**Os06g0496000 protein (Os06g0496000), Oryza sativa**

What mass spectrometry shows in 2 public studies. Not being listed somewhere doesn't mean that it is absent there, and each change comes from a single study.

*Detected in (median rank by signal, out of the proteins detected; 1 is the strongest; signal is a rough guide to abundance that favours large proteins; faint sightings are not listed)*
• shoot — rank 2900 of 4300 (1 study)
• shoot (Oryza sativa with Rhizoctonia solani) — rank 2900 of 4300 (1 study)
• leaf — rank 5000 of 7500 (1 study)